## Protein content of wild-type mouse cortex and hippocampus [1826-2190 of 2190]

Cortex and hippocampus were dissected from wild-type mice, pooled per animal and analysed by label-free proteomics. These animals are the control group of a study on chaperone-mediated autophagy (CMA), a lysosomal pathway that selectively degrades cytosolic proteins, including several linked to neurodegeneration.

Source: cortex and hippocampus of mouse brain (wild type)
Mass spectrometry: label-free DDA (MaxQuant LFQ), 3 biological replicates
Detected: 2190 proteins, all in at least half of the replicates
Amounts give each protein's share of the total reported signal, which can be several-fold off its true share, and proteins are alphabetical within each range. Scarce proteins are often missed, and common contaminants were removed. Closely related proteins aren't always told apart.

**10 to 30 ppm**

| Gene | Name |
| --- | --- |
| Abcb1a/Abcb1b/Abcb4 | ATP-dependent translocase ABCB1 |
| Abcb7 | Iron-sulfur clusters transporter ABCB7, mitochondrial |
| Abhd14b | Putative protein-lysine deacylase ABHD14B |
| Abhd16a | Phosphatidylserine lipase ABHD16A |
| Acap2 | Arf-GAP with coiled-coil, ANK repeat and PH domain-containing protein 2 |
| Acot11 | Acyl-coenzyme A thioesterase 11 |
| Acsl3 | Fatty acid CoA ligase Acsl3 |
| Adprh | ADP-ribosylhydrolase ARH1 |
| Agrn | Agrin |
| Aimp2 | Aminoacyl tRNA synthase complex-interacting multifunctional protein 2 |
| Akt3 | RAC-gamma serine/threonine-protein kinase |
| Ampd2 | AMP deaminase 2 |
| Ank1 | Ankyrin-1 |
| Anp32e | Acidic leucine-rich nuclear phosphoprotein 32 family member E |
| Arf6 | ADP-ribosylation factor 6 |
| Arhgap21 | Rho GTPase-activating protein 21 |
| Arhgap35 | Rho GTPase-activating protein 35 |
| Arhgef7 | Rho guanine nucleotide exchange factor 7 |
| Asap1 | Arf-GAP with SH3 domain, ANK repeat and PH domain-containing protein 1 |
| Atxn2l | Ataxin-2-like protein |
| Avl9 | Late secretory pathway protein AVL9 homolog |
| Bcap31 | B-cell receptor-associated protein 31 |
| Bcas3 | BCAS3 microtubule associated cell migration factor |
| Bpgm | Bisphosphoglycerate mutase |
| Brsk2 | Serine/threonine-protein kinase BRSK2 |
| C1qc | Complement C1q subcomponent subunit C |
| Cacna2d3 | Voltage-dependent calcium channel subunit alpha-2/delta-3 |
| Capza1 | F-actin-capping protein subunit alpha-1 |
| Ccny | Cyclin-Y |
| Cep170 | Centrosomal protein of 170 kDa |
| Cep170b | Centrosomal protein of 170 kDa protein B |
| Cetn2 | Centrin-2 |
| Cfap418 | Cilia- and flagella-associated protein 418 |
| Chid1 | Chitinase domain-containing protein 1 |
| Cit | Citron Rho-interacting kinase |
| Coa3 | Cytochrome c oxidase assembly factor 3 homolog, mitochondrial |
| Col1a1 | Collagen alpha-1(I) chain |
| Crkl | Crk-like protein |
| Ctnnd1 | Catenin delta-1 |
| Cul1 | Cullin-1 |
| Cyb5r1 | NADH-cytochrome b5 reductase 1 |
| Dctn5 | Dynactin subunit 5 |
| Ddost | Dolichyl-diphosphooligosaccharide--protein glycosyltransferase 48 kDa subunit |
| Dgkg | Diacylglycerol kinase gamma |
| Dlgap2 | Disks large-associated protein 2 |
| Dnajc5 | DnaJ homolog subfamily C member 5 |
| Dock4 | Dedicator of cytokinesis protein 4 |
| Eif3j1/Eif3j2 | Eukaryotic translation initiation factor 3 subunit J-A |
| Eif4e | Eukaryotic translation initiation factor 4E |
| Eif4g2 | Eukaryotic translation initiation factor 4 gamma 2 |
| Eif4g3 | Eukaryotic translation initiation factor 4 gamma 3 |
| Elavl4 | ELAV-like protein 4 |
| Elfn2 | Protein phosphatase 1 regulatory subunit 29 |
| Epn2 | Epsin-2 |
| Ethe1 | Persulfide dioxygenase ETHE1, mitochondrial |
| Fahd1 | Oxaloacetate tautomerase FAHD1, mitochondrial |
| Fam171a2 | Protein FAM171A2 |
| Fn3k | Fructosamine-3-kinase |
| Frrs1l | DOMON domain-containing protein FRRS1L |
| Fyn | Tyrosine-protein kinase Fyn |
| G6pdx | Glucose-6-phosphate 1-dehydrogenase X |
| Gfra2 | GDNF family receptor alpha-2 |
| Glrx3 | Glutaredoxin-3 |
| Glrx5 | Glutaredoxin-related protein 5, mitochondrial |
| Gnai3 | Guanine nucleotide-binding protein G(i) subunit alpha-3 |
| Gng13 | Guanine nucleotide-binding protein G(I)/G(S)/G(O) subunit gamma-13 |
| Gpsm1 | G-protein-signaling modulator 1 |
| Gpx1 | Glutathione peroxidase 1 |
| Gsto1 | Glutathione S-transferase omega-1 |
| Gyg1 | Glycogenin-1 |
| Habp4 | Intracellular hyaluronan-binding protein 4 |
| Hdac2/Hdac1 | Histone deacetylase 2 |
| Hdlbp | Vigilin |
| Hint3 | Adenosine 5'-monophosphoramidase HINT3 |
| Homer2 | Homer protein homolog 2 |
| Hsd17b8 | (3R)-3-hydroxyacyl-CoA dehydrogenase |
| Hsdl1 | Inactive hydroxysteroid dehydrogenase-like protein 1 |
| Hsdl2 | Hydroxysteroid dehydrogenase-like protein 2 |
| Hycc2 | Hyccin 2 |
| Iars1 | Isoleucine--tRNA ligase, cytoplasmic |
| Ide | Insulin-degrading enzyme |
| Igkc | Immunoglobulin kappa constant |
| Itgav | Integrin alpha-V |
| Kcna2 | Potassium voltage-gated channel subfamily A member 2 |
| Kpna1 | Importin subunit alpha-5 |
| Lamtor1 | Ragulator complex protein LAMTOR1 |
| Lars1 | Leucine--tRNA ligase, cytoplasmic |
| Magi1 | Membrane-associated guanylate kinase, WW and PDZ domain-containing protein 1 |
| Map2k2 | Dual specificity mitogen-activated protein kinase kinase 2 |
| Mcts1 | Malignant T-cell-amplified sequence 1 |
| Me2 | NAD-dependent malic enzyme, mitochondrial |
| Micos10 | MICOS complex subunit Mic10 |
| Mtmr1 | Phosphatidylinositol-3-phosphate phosphatase MTMR1 |
| Mtx1 | Metaxin-1 |
| Mug1 | Murinoglobulin-1 |
| Myadm | Myeloid-associated differentiation marker |
| Nck2 | Cytoplasmic protein NCK2 |
| Nedd4 | E3 ubiquitin-protein ligase NEDD4 |
| Nid1 | Nidogen-1 |
| Nucks1 | Nuclear ubiquitous casein and cyclin-dependent kinase substrate 1 |
| Osbpl8 | Oxysterol-binding protein-related protein 8 |
| Padi2 | Protein-arginine deiminase type-2 |
| Pak2 | Serine/threonine-protein kinase PAK 2 |
| Pcbp3 | Poly(rC)-binding protein 3 |
| Pcnp | PEST proteolytic signal-containing nuclear protein |
| Pdk3 | [Pyruvate dehydrogenase (acetyl-transferring)] kinase isozyme 3, mitochondrial |
| Pgam5 | Serine/threonine-protein phosphatase PGAM5, mitochondrial |
| Plcl2 | Inactive phospholipase C-like protein 2 |
| Plxna1 | Plexin-A1 |
| Pmpca | Mitochondrial-processing peptidase subunit alpha |
| Pnpo | Pyridoxine-5'-phosphate oxidase |
| Ppil1 | Peptidyl-prolyl cis-trans isomerase-like 1 |
| Ppp1r21 | Protein phosphatase 1 regulatory subunit 21 |
| Prkcd | Protein kinase C delta type |
| Prodh | Proline dehydrogenase 1, mitochondrial |
| Psmd14 | 26S proteasome non-ATPase regulatory subunit 14 |
| Psph | Phosphoserine phosphatase |
| Raly | RNA-binding protein Raly |
| Rangap1 | Ran GTPase-activating protein 1 |
| Rbbp4 | Histone-binding protein RBBP4 |
| Rdh14 | Retinol dehydrogenase 14 |
| Reep2 | Receptor expression-enhancing protein 2 |
| Reps1 | RalBP1-associated Eps domain-containing protein 1 |
| Rgs14 | Regulator of G-protein signaling 14 |
| Rnps1 | RNA-binding protein with serine-rich domain 1 |
| Sae1 | SUMO-activating enzyme subunit 1 |
| Sar1a | Small COPII coat GTPase SAR1A |
| Scamp3 | Secretory carrier-associated membrane protein 3 |
| Scg5 | Neuroendocrine protein 7B2 |
| Scrn3 | Secernin-3 |
| Selenbp1/Selenbp2 | Methanethiol oxidase |
| Set | Protein SET |
| Setd7 | Histone-lysine N-methyltransferase SETD7 |
| Sh3bgrl | Adapter Sh3bgrl |
| Slc6a17 | Sodium-dependent neutral amino acid transporter SLC6A17 |
| Slirp | SRA stem-loop-interacting RNA-binding protein, mitochondrial |
| Sorbs1 | Sorbin and SH3 domain-containing protein 1 |
| Sqstm1 | Sequestosome-1 |
| Srp68 | Signal recognition particle subunit SRP68 |
| Ssbp1 | Single-stranded DNA-binding protein, mitochondrial |
| Stoml2 | Stomatin-like protein 2, mitochondrial |
| Stx6 | Syntaxin-6 |
| Synpr | Synaptoporin |
| Tagln2 | Transgelin-2 |
| Tamm41 | Phosphatidate cytidylyltransferase, mitochondrial |
| Timm10b | Mitochondrial import inner membrane translocase subunit Tim10 B |
| Tjp1 | Tight junction protein 1 |
| Tmpo | Lamina-associated polypeptide 2, isoforms beta/delta/epsilon/gamma |
| Tmx2 | Thioredoxin-related transmembrane protein 2 |
| Tuba8 | Tubulin alpha-8 chain |
| Tut4 | Terminal uridylyltransferase 4 |
| Uap1l1 | UDP-N-acetylhexosamine pyrophosphorylase-like protein 1 |
| Ube2z | Ubiquitin-conjugating enzyme E2 Z |
| Ubr4 | E3 ubiquitin-protein ligase UBR4 |
| Uggt1 | UDP-glucose:glycoprotein glucosyltransferase 1 |
| Vps53 | Vacuolar protein sorting-associated protein 53 homolog |
| Xpo7 | Exportin-7 |
| Ykt6 | Synaptobrevin homolog YKT6 |
| Zyx | Zyxin |

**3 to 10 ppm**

| Gene | Name |
| --- | --- |
| Abcd3 | ATP-binding cassette sub-family D member 3 |
| Acot1 | Acyl-coenzyme A thioesterase 1 |
| Actl6b | Actin-like protein 6B |
| Adcy1 | Adenylate cyclase type 1 |
| Adcyap1r1 | Pituitary adenylate cyclase-activating polypeptide type I receptor |
| Adgrb2 | Adhesion G protein-coupled receptor B2 |
| Adgrl3 | Adhesion G protein-coupled receptor L3 |
| Agfg1 | Arf-GAP domain and FG repeat-containing protein 1 |
| Aldh1a1/Aldh1a7 | Aldehyde dehydrogenase 1A1 |
| Ap3s1 | AP-3 complex subunit sigma-1 |
| Arpc1b | Actin-related protein 2/3 complex subunit 1B |
| Asl | Argininosuccinate lyase |
| Atpaf1 | ATP synthase mitochondrial F1 complex assembly factor 1 |
| Bcam | Basal cell adhesion molecule |
| Bcs1l | Mitochondrial chaperone BCS1 |
| Bub3 | Mitotic checkpoint protein BUB3 |
| Cacnb3 | Voltage-dependent L-type calcium channel subunit beta-3 |
| Camkk2 | Calcium/calmodulin-dependent protein kinase kinase 2 |
| Camsap2 | Calmodulin-regulated spectrin-associated protein 2 |
| Camsap3 | Calmodulin-regulated spectrin-associated protein 3 |
| Carmil2 | Capping protein, Arp2/3 and myosin-I linker protein 2 |
| Cavin1 | Caveolae-associated protein 1 |
| Cbr4 | 3-oxoacyl-[acyl-carrier-protein] reductase |
| Ccar1 | Cell division cycle and apoptosis regulator protein 1 |
| Ccdc92 | Coiled-coil domain-containing protein 92 |
| Celf4/Celf6 | CUGBP Elav-like family member 4 |
| Clvs1 | Clavesin-1 |
| Cmpk2 | UMP-CMP kinase 2, mitochondrial |
| Coa6 | Cytochrome c oxidase assembly factor 6 homolog |
| Coasy | Bifunctional coenzyme A synthase |
| Copb1 | Coatomer subunit beta |
| Coq3 | Ubiquinone biosynthesis O-methyltransferase, mitochondrial |
| Cpsf7 | Cleavage and polyadenylation specificity factor subunit 7 |
| Crat | Carnitine O-acetyltransferase |
| Cryzl1 | Quinone oxidoreductase-like protein 1 |
| Daam1 | Disheveled-associated activator of morphogenesis 1 |
| Dctn6 | Dynactin subunit 6 |
| Ddx19a | ATP-dependent RNA helicase DDX19A |
| Ddx3y | ATP-dependent RNA helicase DDX3Y |
| Ddx6 | Probable ATP-dependent RNA helicase DDX6 |
| Denr | Density-regulated protein |
| Dgke | Diacylglycerol kinase epsilon |
| Dkk3 | Dickkopf-related protein 3 |
| Dmwd | Dystrophia myotonica WD repeat-containing protein |
| Dnaja4 | DnaJ homolog subfamily A member 4 |
| Drg2 | Developmentally-regulated GTP-binding protein 2 |
| Ech1 | Delta(3,5)-Delta(2,4)-dienoyl-CoA isomerase, mitochondrial |
| Efr3b | Protein EFR3 homolog B |
| Eftud2 | 116 kDa U5 small nuclear ribonucleoprotein component |
| Eif3e | Eukaryotic translation initiation factor 3 subunit E |
| Eif4a3 | Eukaryotic initiation factor 4A-III |
| Eif6 | Eukaryotic translation initiation factor 6 |
| Eipr1 | EARP and GARP complex-interacting protein 1 |
| Emc8 | ER membrane protein complex subunit 8 |
| Enpp6 | Glycerophosphocholine cholinephosphodiesterase ENPP6 |
| Exoc7 | Exocyst complex component 7 |
| Faf2 | FAS-associated factor 2 |
| Fam114a2 | Protein FAM114A2 |
| Fgf12/Fgf14 | Fibroblast growth factor 12 |
| Fgg | Fibrinogen gamma chain |
| Fmr1 | Fragile X messenger ribonucleoprotein 1 |
| Fxr1 | RNA-binding protein FXR1 |
| Fxr2 | RNA-binding protein FXR2 |
| Gaa | Lysosomal alpha-glucosidase |
| Gabarapl1/Gabarap | Gamma-aminobutyric acid receptor-associated protein-like 1 |
| Gamt | Guanidinoacetate N-methyltransferase |
| Gbe1 | 1,4-alpha-glucan-branching enzyme |
| Ggct | Gamma-glutamylcyclotransferase |
| Gng4 | Guanine nucleotide-binding protein G(I)/G(S)/G(O) subunit gamma-4 |
| Gprc5b | G-protein coupled receptor family C group 5 member B |
| Gss | Glutathione synthetase |
| Gstz1 | Maleylacetoacetate isomerase |
| H1-1 | Histone H1.1 |
| Hdac6 | Protein deacetylase HDAC6 |
| Hnmt | Histamine N-methyltransferase |
| Hpx | Hemopexin |
| Hspa12b | Heat shock 70 kDa protein 12B |
| Ildr2 | Immunoglobulin-like domain-containing receptor 2 |
| Ilk | Scaffold protein ILK |
| Ipo4 | Importin-4 |
| Itsn2 | Intersectin-2 |
| Kcnd3 | A-type voltage-gated potassium channel KCND3 |
| Kcnip4 | Kv channel-interacting protein 4 |
| Kcnma1 | Calcium-activated potassium channel subunit alpha-1 |
| Kiaa1549 | UPF0606 protein KIAA1549 |
| Kif3a | Kinesin-like protein KIF3A |
| Kng1 | Kininogen-1 |
| Kpna3 | Importin subunit alpha-4 |
| Ksr1 | Kinase suppressor of Ras 1 |
| Lactb | Serine beta-lactamase-like protein LACTB, mitochondrial |
| Lgi3 | Leucine-rich repeat LGI family member 3 |
| Limd2 | LIM domain-containing protein 2 |
| Llgl1 | Lethal(2) giant larvae protein homolog 1 |
| Lnpk | Endoplasmic reticulum junction formation protein lunapark |
| Lpgat1 | Acyl-CoA:lysophosphatidylglycerol acyltransferase 1 |
| Lsm4 | U6 snRNA-associated Sm-like protein LSm4 |
| Luc7l2 | Putative RNA-binding protein Luc7-like 2 |
| Lypla1 | Acyl-protein thioesterase 1 |
| Lztfl1 | Leucine zipper transcription factor-like protein 1 |
| Magoh/Magohb | Protein mago nashi homolog |
| Manf | Mesencephalic astrocyte-derived neurotrophic factor |
| Map2k6 | Dual specificity mitogen-activated protein kinase kinase 6 |
| Map7 | Ensconsin |
| Metap1 | Methionine aminopeptidase 1 |
| Micu1 | Calcium uptake protein 1, mitochondrial |
| Mmgt1 | ER membrane protein complex subunit 5 |
| Mmut | Methylmalonyl-CoA mutase, mitochondrial |
| Mtap | S-methyl-5'-thioadenosine phosphorylase |
| Myh14 | Myosin-14 |
| Nap1l5 | Nucleosome assembly protein 1-like 5 |
| Ncln | BOS complex subunit NCLN |
| Nit1 | Deaminated glutathione amidase |
| Nit2 | Omega-amidase NIT2 |
| Nlgn3 | Neuroligin-3 |
| Nmt2 | Glycylpeptide N-tetradecanoyltransferase 2 |
| Nomo1 | BOS complex subunit NOMO1 |
| Nop56 | Nucleolar protein 56 |
| Nop58 | Nucleolar protein 58 |
| Nos1 | Nitric oxide synthase 1 |
| Osbp | Oxysterol-binding protein 1 |
| Osbpl10 | Oxysterol-binding protein-related protein 10 |
| Paip1 | Polyadenylate-binding protein-interacting protein 1 |
| Pam16 | Mitochondrial import inner membrane translocase subunit TIM16 |
| Pcyox1 | Prenylcysteine oxidase 1 |
| Pde4d | 3',5'-cyclic-AMP phosphodiesterase 4D |
| Pdk2 | [Pyruvate dehydrogenase (acetyl-transferring)] kinase isozyme 2, mitochondrial |
| Pdlim5 | PDZ and LIM domain protein 5 |
| Pdp1 | [Pyruvate dehydrogenase [acetyl-transferring]]-phosphatase 1, mitochondrial |
| Pepd | Xaa-Pro dipeptidase |
| Pgm3 | Phosphoacetylglucosamine mutase |
| Pip4p1/Pip4p2 | Type 1 phosphatidylinositol 4,5-bisphosphate 4-phosphatase |
| Plch2 | 1-phosphatidylinositol 4,5-bisphosphate phosphodiesterase eta-2 |
| Pnkd | Probable thioesterase PNKD |
| Ppfia2 | Liprin-alpha-2 |
| Ppp2r5c | Serine/threonine-protein phosphatase 2A 56 kDa regulatory subunit gamma isoform |
| Prps2 | Ribose-phosphate pyrophosphokinase 2 |
| Psd | PH and SEC7 domain-containing protein 1 |
| Psme2 | Proteasome activator complex subunit 2 |
| Ptgr2 | Prostaglandin reductase 2 |
| Rab3gap2 | Rab3 GTPase-activating protein non-catalytic subunit |
| Rabgap1 | Rab GTPase-activating protein 1 |
| Rabl6 | Rab-like protein 6 |
| Rae1 | mRNA export factor |
| Ralgapb | Ral GTPase-activating protein subunit beta |
| Rasgrf1 | Ras-specific guanine nucleotide-releasing factor 1 |
| Rbfox3/Rbfox1/Rbfox2 | RNA binding protein fox-1 homolog 3 |
| Rbp1 | Retinol-binding protein 1 |
| Rgs17 | Regulator of G-protein signaling 17 |
| Rgs20 | Regulator of G-protein signaling 20 |
| Rhot1 | Mitochondrial Rho GTPase 1 |
| Rilpl1 | RILP-like protein 1 |
| Rin1 | Ras and Rab interactor 1 |
| Rnmt | mRNA cap guanine-N(7) methyltransferase |
| Rragc/Rragd | Ras-related GTP-binding protein C |
| RtcA | RNA 3'-terminal phosphate cyclase |
| Rtn4ip1 | NAD(P)H oxidoreductase RTN4IP1, mitochondrial |
| Ruvbl2 | RuvB-like 2 |
| S100a6 | Protein S100-A6 |
| Scai | Protein SCAI |
| Scg3 | Secretogranin-3 |
| Sdr39u1 | Epimerase family protein SDR39U1 |
| Sf3a3 | Splicing factor 3A subunit 3 |
| Slc25a46 | Mitochondrial outer membrane protein SLC25A46 |
| Snrnp200 | U5 small nuclear ribonucleoprotein 200 kDa helicase |
| Snu13 | NHP2-like protein 1 |
| Snw1 | SNW domain-containing protein 1 |
| Sort1 | Sortilin |
| Src | Proto-oncogene tyrosine-protein kinase Src |
| Srprb | Signal recognition particle receptor subunit beta |
| Ssr4 | Translocon-associated protein subunit delta |
| Stx16 | Syntaxin-16 |
| Tars3 | Threonine--tRNA ligase 2, cytoplasmic |
| Tial1 | Nucleolysin TIAR |
| Tigar | Fructose-2,6-bisphosphatase TIGAR |
| Tjp2 | Tight junction protein 2 |
| Tmem132a | Transmembrane protein 132A |
| Tmem263 | Transmembrane protein 263 |
| Tmod1 | Tropomodulin-1 |
| Tmx1 | Thioredoxin-related transmembrane protein 1 |
| Tnpo2 | Transportin-2 |
| Tra2a | Transformer-2 protein homolog alpha |
| Ttc9b | Tetratricopeptide repeat protein 9B |
| Ttll12 | Tubulin--tyrosine ligase-like protein 12 |
| Txnrd2 | Thioredoxin reductase 2, mitochondrial |
| Uchl5 | Ubiquitin carboxyl-terminal hydrolase isozyme L5 |
| Vcpip1 | Deubiquitinating protein VCPIP1 |
| Vps16 | Vacuolar protein sorting-associated protein 16 homolog |
| Vps4a | Vacuolar protein sorting-associated protein 4A |
| Wnk2 | Serine/threonine-protein kinase WNK2 |

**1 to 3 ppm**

| Symbol | Name |
| --- | --- |
| Acin1 | Apoptotic chromatin condensation inducer in the nucleus |
| Anln | Anillin |
| Bcr | Breakpoint cluster region protein |
| Bles03 | UPF0696 protein C11orf68 homolog |
| Cpeb3 | Cytoplasmic polyadenylation element-binding protein 3 |
| Grm1 | Metabotropic glutamate receptor 1 |
| Gys1 | Glycogen [starch] synthase, muscle |
| Iqgap2 | Ras GTPase-activating-like protein IQGAP2 |
| Kctd8 | BTB/POZ domain-containing protein KCTD8 |
| Lamp2 | Lysosome-associated membrane glycoprotein 2 |
| Lzts3 | Leucine zipper putative tumor suppressor 3 |
| Matk/Csk | Megakaryocyte-associated tyrosine-protein kinase |
| Myg1 | MYG1 exonuclease |
| Nell2 | Protein kinase C-binding protein NELL2 |
| Nrbp2 | Nuclear receptor-binding protein 2 |
| Sars2 | Serine--tRNA ligase, mitochondrial |
| Vps33b | Vacuolar protein sorting-associated protein 33B |